# STRIP1 – Striatin interacting protein 1, Chlorocebus sabaeus

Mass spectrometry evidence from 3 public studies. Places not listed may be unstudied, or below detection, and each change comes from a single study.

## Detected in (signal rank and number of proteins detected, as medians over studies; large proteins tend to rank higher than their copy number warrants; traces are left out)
COS-7 cells  rank 2700 of 7900 (1 study)
Vero E6 cells (Chlorocebus sabaeus with Severe acute respiratory syndrome coronavirus 2)  rank 2900 of 5200 (2 studies, 2800 to 3000)
Vero E6 cells  rank 2900 of 5100 (2 studies, 2500 to 3400)